Adam17 – Disintegrin and metalloproteinase domain-containing protein 17 in Mus musculus [Q9Z0F8]

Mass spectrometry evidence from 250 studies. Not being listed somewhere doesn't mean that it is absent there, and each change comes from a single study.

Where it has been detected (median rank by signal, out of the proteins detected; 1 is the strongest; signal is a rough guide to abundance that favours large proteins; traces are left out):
- kidney glomerulus: #830 of 8800 (1 study)
- fetal liver HSPCs: #820 of 3300 (1 study)
- muscle-tendon junction: #840 of 3400 (1 study)
- Hoxb8 progenitor cells: #1100 of 4800 (1 study)
- E0771 cells: #1300 of 6000 (1 study)
- J774A.1 cells: #1400 of 5900 (1 study)
- bone marrow inflammatory monocytes: #1700 of 6700 (1 study)
- tenocytes: #1600 of 6200 (1 study)
- CGR8 cells: #1700 of 6000 (1 study)
- fibroblasts: #1900 of 7900 (1 study)
- KP-1 cells: #1400 of 3600 (1 study)
- bone marrow-derived macrophages: #1800 of 6200 (8 studies, middle half 1500 to 2400)
- RAW264.7 cells: #1700 of 5100 (4 studies, 1500 to 2200)
- KPK cells: #1500 of 3700 (1 study)
- spinal cord macrophages: #2300 of 8400 (1 study)
- cortical GFP-negative cells: #1800 of 4700 (1 study)
- liver-recruited macrophages: #1800 of 4600 (1 study)
- preosteoclasts: #2000 of 5600 (1 study)
- dorsal root ganglion: #2400 of 7900 (3 studies, 1300 to 3400)
- activated CD4+ T cells: #1800 of 4600 (2 studies, 1600 to 2000)
- alveolar macrophages: #1700 of 4000 (1 study)
- reprogrammed hepatocytes: #1700 of 3800 (1 study)
- mast cells: #2200 of 6600 (1 study)
- colon epithelial cells: #2400 of 7300 (2 studies, 2300 to 2500)
- MH22a cells: #2300 of 6300 (1 study)
- podocytes: #2200 of 5500 (2 studies)
- bone marrow-derived dendritic cells (Mus musculus with Murine coronavirus): #1500 of 2600 (1 study)
- liver sinusoidal endothelial cells: #2400 of 6500 (1 study)
- cortical astrocytes: #2500 of 6500 (1 study)
- immortalized bone marrow-derived macrophages: #2000 of 4300 (4 studies, 1500 to 3500)
- lung tumor: #2300 of 5500 (1 study)
- pelvis: #2400 of 6100 (1 study)
- brown adipose tissue: #2600 of 6600 (2 studies, 1800 to 3400)
- hypothalamus: #2700 of 7100 (2 studies, 1700 to 3800)
- N9 microglia: #2600 of 6300 (1 study)
- full-grown oocytes: #2000 of 3800 (2 studies, 1700 to 2300)
- cultured microglia: #2800 of 7000 (1 study)
- thoracic aorta: #3000 of 7900 (1 study)
- aorta: #2300 of 4400 (3 studies, 2100 to 2500)
- sciatic nerve: #2800 of 6700 (4 studies, 2600 to 3100)
- blood progenitor cells: #3100 of 8300 (1 study)
- NIH-3T3 cells: #2900 of 6800 (2 studies, 1700 to 4000)
- lung fibroblasts: #3000 of 7100 (1 study)
- macrophages: #2600 of 5500 (2 studies, 2300 to 2900)
- pancreatic cancer cells: #3000 of 7100 (1 study)
- naive CD4+ T cells: #2300 of 4200 (2 studies, 2000 to 2500)
- hematopoietic progenitor cells: #2900 of 6600 (1 study)
- jejunum: #3100 of 7600 (2 studies, 2100 to 4000)
- femur: #2800 of 6200 (1 study)
- lung neutrophils: #2200 of 4000 (2 studies, 2000 to 2500)
- visceral adipose tissue: #3300 of 8700 (1 study)
- CD8+ T cells: #3000 of 6900 (5 studies, 2300 to 4200)
- Hoxb8-derived neutrophils: #2300 of 3900 (1 study)
- epididymal white adipose tissue: #3000 of 6700 (2 studies, 2700 to 3200)
- Ba/F3 cells: #2600 of 4900 (1 study)
- mini-oocytes: #2800 of 6000 (1 study)
- C2C12 cells: #3100 of 7200 (1 study)
- glomerulus: #2400 of 4200 (3 studies, 1400 to 2900)
- tendon: #2200 of 3600 (1 study)
- subcutaneous adipose tissue: #3400 of 8700 (1 study)
- IMG microglial cells: #3300 of 7700 (2 studies, 2900 to 3700)
- bone marrow-derived dendritic cells: #2000 of 2900 (2 studies, 1800 to 2200)
- gonadal white adipocytes: #3300 of 7600 (1 study)
- BV-2 cells: #3200 of 7100 (2 studies, 2500 to 3900)
- Hoxb8-derived macrophages: #2700 of 5100 (2 studies, 2400 to 2900)
- pancreatic epithelial cells: #2800 of 5400 (1 study)
- kidney: #3100 of 6700 (10 studies, middle half 2900 to 4100)
- testis: #3600 of 8900 (2 studies, 2200 to 5000)
- hepatocytes: #2800 of 5300 (2 studies, 1900 to 3600)
- posterior presomitic mesoderm: #3300 of 7400 (1 study)
- lung adenocarcinoma cells: #2800 of 5500 (1 study)
- skeletal muscle: #2700 of 4900 (2 studies, 880 to 4500)
- blood basophils: #2300 of 3700 (1 study)
- ML-1 cells: #3200 of 7000 (1 study)
- lung: #3100 of 6300 (12 studies, middle half 2300 to 3400)
- MutuDC cells: #3200 of 6400 (1 study)
- brain endothelial cells: #2800 of 4900 (4 studies, 1900 to 3800)
- LLC cells: #3000 of 5500 (1 study)
- glomeruli: #4000 of 9700 (1 study)
- anterior presomitic mesoderm: #3500 of 7500 (1 study)
- glomerular endothelial cells: #2600 of 4000 (1 study)
- B cells: #3200 of 6000 (3 studies, 2200 to 5100)
- immortalized macrophages: #2900 of 4900 (1 study)
- alveolar type 2 cells: #2500 of 3700 (1 study)
- small intestine epithelium: #2900 of 4900 (1 study)
- diaphragm: #3300 of 6100 (1 study)
- embryonic stem cells: #3300 of 6400 (9 studies, middle half 3000 to 3900)
- microglia: #3400 of 6700 (6 studies, 2700 to 4500)
- hepatoma cells: #3900 of 8600 (1 study)
- cortex: #3500 of 6700 (1 study)
- forearm bone: #3400 of 6400 (1 study)
- cardiomyocytes: #3300 of 5800 (2 studies, 3000 to 3500)
- bone marrow monocytes: #2800 of 4100 (1 study)
- somites: #3800 of 7500 (1 study)
- peritoneal mast cells: #3000 of 4700 (1 study)
- γδT17 cells: #3400 of 6100 (1 study)
- paw skin: #3600 of 6900 (2 studies, 3300 to 4000)
- BMA3.1A7 cells: #3300 of 5500 (1 study)
- muscle stem cells: #3400 of 5900 (2 studies, 2300 to 4500)
- B16-F10 cells: #3800 of 7400 (1 study)
- liver: #3700 of 6800 (12 studies, middle half 3400 to 4600)
- activated B cells: #4000 of 7800 (2 studies, 3700 to 4200)
- intestine: #4000 of 7800 (2 studies, 3700 to 4300)
- astrocytes: #3700 of 6800 (2 studies, 3600 to 3900)
- NSC-34 cells: #3600 of 6300 (1 study)
- splenic red pulp macrophages: #3600 of 6400 (1 study)
- Neuro-2a cells: #3900 of 7200 (2 studies, 3100 to 4700)
- heart: #3500 of 6000 (3 studies, 3100 to 3800)
- spinal cord stem cell cultures: #3200 of 4900 (1 study)
- Th17 cells: #3600 of 6000 (1 study)
- AML cells: #3500 of 5600 (1 study)
- skin fibroblasts: #3500 of 5400 (1 study)
- MIN6 cells: #4300 of 8300 (1 study)
- spleen: #4300 of 8200 (6 studies, 2800 to 5500)
- kidney tubules: #3800 of 6100 (2 studies, 3400 to 4200)
- embryonic fibroblasts: #4100 of 6900 (10 studies, middle half 3300 to 4400)
- brain: #4800 of 9400 (3 studies, 4700 to 6500)
- LM3 cells: #3800 of 5800 (1 study)
- colon epithelium (Mus musculus with Citrobacter rodentium): #4000 of 6300 (1 study)
- bEnd.3 cells: #3700 of 5600 (1 study)
- hippocampus: #4300 of 7200 (2 studies, 3300 to 5300)
- adipose tissue: #4100 of 6500 (1 study)
- embryo head: #4300 of 7400 (1 study)
- ovary: #4600 of 7900 (1 study)
- cerebral cortex: #4700 of 7800 (2 studies, 4200 to 5200)
- peritoneal macrophages: #4400 of 6800 (1 study)
- Th2 cells: #4600 of 7200 (2 studies, 4400 to 4800)
- cerebellum: #4400 of 6500 (2 studies, 4100 to 4600)
- prefrontal cortex: #4300 of 6200 (1 study)
- forebrain: #4700 of 7600 (1 study)
- gonadal adipose tissue: #4400 of 6400 (1 study)
- CD4+ T cells: #4700 of 7200 (4 studies, 3900 to 5400)
- intestinal epithelial cells: #4700 of 7300 (1 study)
- striatum: #5300 of 8800 (1 study)
- T cells: #4900 of 7400 (1 study)
- colon: #5200 of 8200 (4 studies, 3200 to 6800)

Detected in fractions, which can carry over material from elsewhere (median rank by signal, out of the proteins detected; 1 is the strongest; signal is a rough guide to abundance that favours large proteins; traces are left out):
- M1 myeloid leukemia cells, cell surface: #69 of 800 (1 study)
- embryonic fibroblasts, cell surface: #91 of 570 (1 study)
- dermal microvascular endothelial cells, extracellular vesicles: #220 of 3300 (1 study)
- embryonic stem cells, cell surface: #220 of 1000 (1 study)
- reprogrammed hepatocytes, culture medium: #340 of 1700 (1 study)
- brain microvessels, microvascular fragments: #820 of 9100 (1 study)
- small intestinal epithelial cells, membranes: #790 of 6400 (1 study)
- J774 macrophages, light membranes: #600 of 3100 (1 study)
- 8661 pancreatic cancer cells, culture medium: #570 of 2600 (1 study)
- mesothelial cells, membranes: #940 of 6000 (1 study)
- pancreatic cancer cells, culture medium: #680 of 2800 (1 study)
- spleen, integral membranes: #610 of 2200 (1 study)
- bone marrow, membranes: #1200 of 8500 (1 study)
- induced regulatory T cells, cell surface: #700 of 2400 (1 study)
- E0771 LM2 cells, plasma membrane: #970 of 3300 (1 study)
- brain endothelial cells, extracellular vesicles: #1400 of 4900 (1 study)

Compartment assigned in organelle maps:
- plasma membrane: kidney, liver, E14TG2a cells

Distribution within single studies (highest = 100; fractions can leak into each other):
- cultured microglia 100, BV-2 cells 49, microglia 27
- kidney 100, liver 87, brain 58
- sciatic nerve 100, dorsal root ganglion 87, paw skin 56, dorsal spinal cord 26
- fractions of 4T1 cells: small extracellular vesicles 100, motile vesicles 76, 2800 g pellet 69, large extracellular vesicles 48, down to blebbisomes 33

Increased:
- anti-CD40 (40 h) vs naive, in B cells purified from lymph nodes of adult C57BL/6 mice: 2.6x (n=3)
- CD3/CD28 activation for 48 h vs non-stimulated, empty vector, in primary CD4+ T cells from mice transduced with an empty vector: 1.7x (n=4)
- wild-type C. rodentium-attached cells (6 dpi) vs uninfected, in EpCAM+ colonic epithelial cells sorted from distal colon of C57BL/6 mice: 1.4x (n=3)
- CRM12 C. rodentium-attached cells (6 dpi) vs uninfected, in EpCAM+ colonic epithelial cells sorted from distal colon of C57BL/6 mice: 1.4x (n=3)
- CYLD-deficient vs wild-type, day 3 of reprogramming, in mouse embryonic fibroblasts and early iPSC colonies during reprogramming with Yamanaka factors: 1.8x (n=3)
- CYLD-deficient vs wild-type, day 4 of reprogramming, in mouse embryonic fibroblasts and early iPSC colonies during reprogramming with Yamanaka factors: 1.7x (n=3)
- heterozygous Chchd10 mutant knock-in vs wild type, in heart tissue of mice: 1.4x (n=4)
- LPS (6 h) vs untreated, in immortalized mouse macrophages (wild type): 1.6x (n=3)
- Pkd1nl/nl vs wild type, in extracted fraction of kidneys from mice: 6.1x (n=4)
- high-fat diet vs normal chow diet, in liver of mice: 1.5x (n=8)
- day 21 vs day 7 of osteogenic differentiation, in matrix vesicles isolated from extracellular matrix of MC3T3-E1 mouse osteoblast cultures: 1.4x (n=3)
- osmotic stress (sucrose 450 mosm/L, 24 h) vs control medium, both mock transfected, in mouse embryonic fibroblast (MEF) cells: 2.3x (n=5)
- osmotic stress (sucrose 450 mosm/L, 24 h) vs control medium, both Bpgm knockdown, in mouse embryonic fibroblast (MEF) cells: 1.9x (n=5)
- cerulein-induced acute pancreatitis vs sham, in pancreas of mice: 1.6x (n=6)
- IFN-γ activation vs resting, in phagosomes isolated from RAW264.7 mouse macrophages: 2.4x (n=3)
- zygotene vs leptotene spermatocytes, in sorted male germ cells from mouse testis: 2.4x (n=3)

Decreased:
- trametinib plus nintedanib (3 days) vs untreated, in secreted proteins in concentrated culture supernatant of mouse 9091 pancreatic cancer cells: 1.9x (n=3)
- 4 weeks high-fat diet then 4 weeks chow vs 8 weeks regular chow, in epididymal visceral white adipose tissue of mice: 2.3x (n=5)
- medium from Atg7 knockout adipocytes vs medium from wild type adipocytes, both on high-fat diet, in medium conditioned for 24 h by gonadal white adipose tissue adipocytes from high-fat-diet-fed mice: 1.6x (n=4)
- Alpk3 W1538X mutant (control AAV9) vs wild type, in hearts of adult C57BL/6J mice: 5.6x (n=5)
- day 4 neutrophils vs day 0 progenitors, control cells, in neutrophils differentiated from mouse Hoxb8 cells for 4 days vs mouse Hoxb8 cell-derived progenitors, before differentiation: 2.3x (n=3)
- Slc33a1 knockout with empty vector vs Slc33a1 cDNA add-back, in Slc33a1 knockout KPK mouse lung cancer cells: 1.7x (n=3)
- 4F mini-oocytes (day 21) vs in vivo fully grown oocytes, in oocyte-like cells (mini-oocytes) induced in culture from mouse embryonic stem cells vs fully grown oocytes collected from ovaries of mice: 2.4x (n=3)
- 8F mini-oocytes (day 21) vs in vivo fully grown oocytes, in oocyte-like cells (mini-oocytes) induced in culture from mouse embryonic stem cells vs fully grown oocytes collected from ovaries of mice: 1.6x (n=3)
- morula vs 8-cell embryo, in mouse oocytes and preimplantation embryos: 1.7x (n=3)
- BB94 vs DMSO, in conditioned medium of cultured pancreatic cancer cells derived from KPCP mouse tumors: 1.8x (n=3)
- 24 h 2D culture of primary hepatocytes vs whole liver, in primary hepatocytes isolated from liver of adult male C57BL/6NTac mice and 2D-cultured vs liver of adult male C57BL/6NTac mice: 1.6x (n=8)
- IFN-γ and LPS (24 h) vs untreated, in mouse RAW264.7 macrophage cell line: 2.4x (n=3, technical repeats)
- early pachytene vs zygotene spermatocytes, in sorted male germ cells from mouse testis: 1.6x (n=3)

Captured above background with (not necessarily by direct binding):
- FZD4-BioID pull-down vs GFP-BioID pull-down, in streptavidin pull-downs of V5-FZD4-BioID from mouse bEnd.3 brain endothelial cells vs streptavidin pull-downs of GFP-BioID from mouse bEnd.3 brain endothelial cells: quantified only in FZD4 bait (n=2)
- hydroxylamine-treated vs no-hydroxylamine control, untreated cells, in acyl-biotin exchange pull-downs from immortalized mouse bone marrow-derived macrophages: 2.5x (n=3)
- biotin added vs no biotin, after yeast cell uptake, in streptavidin pull-downs from mouse MuTuDC dendritic cells expressing TurboID-IRAP: quantified only in with biotin (n=4)

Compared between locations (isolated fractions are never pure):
- isolated brain endothelial cells vs full brain tissue, in Mus musculus: 25x higher (n=4)
- GFP-positive interneurons vs GFP-negative cells, both sham, in Mus musculus: 3.5x lower (n=6)
- dorsal spinal cord vs dorsal root ganglia, in Mus musculus: 3.1x lower (n=6)
- kidney vs brain, in Mus musculus: 1.7x higher (n=2)
- kidney vs liver, ZT4, in Mus musculus nuclear extract: 3.3x higher (n=3)
- kidney vs liver, ZT7, in Mus musculus nuclear extract: 2.3x higher (n=3)
- liver vs brain, in Mus musculus: 1.5x higher (n=2)
- lung vs liver, ZT7, in Mus musculus nuclear extract: 8.4x higher (n=3)
- lung vs liver, ZT10, in Mus musculus nuclear extract: 7.6x higher (n=3)
- TIS vs parental cell lysate, in Mus musculus T-cell blasts: 6x higher (n=3)
- exosomes vs parental cell lysate, in Mus musculus T-cell blasts: 6.8x higher (n=3)
- TIS vs parental cell lysate, in Mus musculus T-cell blasts: quantified only in CD8 TIS (n=3)
- exosomes vs parental cell lysate, in Mus musculus T-cell blasts: quantified only in CD8 exosomes (n=3)
- tendon vs central muscle, in soleus muscle of mice, dissected into parts: 4x lower (n=4)
- tendon vs muscle-tendon junction, in soleus muscle of mice, dissected into parts: 5.7x lower (n=4)

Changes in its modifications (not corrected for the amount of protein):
- S770 phosphorylation (Q9Z0F8): dexamethasone vs untreated, both insulin-stimulated, in mouse 3T3-L1 adipocytes differentiated in culture: 2.1x lower (n=4)
- S788 phosphorylation (Q9Z0F8): BCNU and auranofin (2 h) vs untreated, both stimulated with insulin, in 3T3-L1 adipocytes differentiated in culture from fibroblasts: 1.7x higher (n=4)
- S788 phosphorylation (Q9Z0F8): insulin (100 nM, 10 min) vs no insulin, in control cells, in mouse 3T3-L1 adipocytes differentiated in culture: 12x higher (n=6)
- S788 phosphorylation (Q9Z0F8): EPO vs untreated, wild-type JAK2, in mouse Ba/F3 pro-B cells expressing JAK2: 5.2x higher (n=4)
- S794 phosphorylation (Q9Z0F8): chronic insulin vs untreated, both insulin-stimulated, in mouse 3T3-L1 adipocytes differentiated in culture: 1.6x higher (n=4)
- S794 phosphorylation (Q9Z0F8): TNF vs untreated, both insulin-stimulated, in mouse 3T3-L1 adipocytes differentiated in culture: 1.9x higher (n=4)
- S794 phosphorylation (Q9Z0F8): TNF vs untreated, both unstimulated, in mouse 3T3-L1 adipocytes differentiated in culture: 1.8x higher (n=4)
- S794 phosphorylation (Q9Z0F8): JAK2 V617F vs wild-type JAK2, both untreated, in mouse Ba/F3 pro-B cells expressing JAK2: 2x lower (n=4)
- S794 phosphorylation (Q9Z0F8): EPO vs untreated, wild-type JAK2, in mouse Ba/F3 pro-B cells expressing JAK2: 2.4x lower (n=4)
- S794 phosphorylation (Q9Z0F8): ruxolitinib and EPO vs EPO alone, wild-type JAK2, in mouse Ba/F3 pro-B cells expressing JAK2: 3.6x higher (n=4)
- S794 phosphorylation (Q9Z0F8): Ybx1 shRNA knockdown vs non-targeting shRNA, in mouse Ba/F3 pro-B cells expressing JAK2 V617F: 1.9x lower (n=4)
- S794 phosphorylation (Q9Z0F8): 5 min of epiblast-like cell induction vs untreated, in mouse embryonic stem cells (E14TG2a) differentiated towards epiblast-like cells: 6.5x lower (n=4)
- S794 phosphorylation (Q9Z0F8): 1 h of epiblast-like cell induction vs untreated, in mouse embryonic stem cells (E14TG2a) differentiated towards epiblast-like cells: 7.5x lower (n=4)
- S822 phosphorylation (Q9Z0F8): 4OHT induction of cRAF-ErT2 (2 h) vs non-induced, both with DMSO, in Erk1-knockout, Erk2-null mouse embryonic stem cells expressing analogue-sensitive Erk2 Q103A and inducible cRAF-ErT2: 2.6x higher (n=3)
- T735 phosphorylation (Q9Z0F8): insulin (100 nM, 10 min) vs no insulin, in control cells, in mouse 3T3-L1 adipocytes differentiated in culture: 2.1x higher (n=6)
- T735 phosphorylation (Q9Z0F8): insulin (100 nM, 10 min) vs no insulin, in dexamethasone-treated cells, in mouse 3T3-L1 adipocytes differentiated in culture: 2.1x higher (n=4)
- T735 phosphorylation (Q9Z0F8): insulin (100 nM, 10 min) vs no insulin, in TNF-treated cells, in mouse 3T3-L1 adipocytes differentiated in culture: 1.9x higher (n=4)
- T735 phosphorylation (Q9Z0F8): insulin (100 nM, 10 min) vs no insulin, in MPQ-treated cells, in mouse 3T3-L1 adipocytes differentiated in culture: 2.2x higher (n=4); this study has 4 more such comparisons
- T735 phosphorylation (Q9Z0F8): JAK2 V617F vs wild-type JAK2, both untreated, in mouse Ba/F3 pro-B cells expressing JAK2: 2.1x lower (n=4)
- T735 phosphorylation (Q9Z0F8): MEK inhibitor vs DMSO, in mouse Ba/F3 pro-B cells expressing JAK2 V617F: 2.8x lower (n=4)
- T771 phosphorylation (Q9Z0F8): TNF vs untreated, both unstimulated, in mouse 3T3-L1 adipocytes differentiated in culture: 2.3x higher (n=4)
- T790 phosphorylation (Q9Z0F8): insulin (100 nM, 10 min) vs no insulin, in TNF-treated cells, in mouse 3T3-L1 adipocytes differentiated in culture: 6.4x higher (n=4)
- T790 phosphorylation (Q9Z0F8): insulin (100 nM, 10 min) vs no insulin, in MPQ-treated cells, in mouse 3T3-L1 adipocytes differentiated in culture: 7.9x higher (n=4)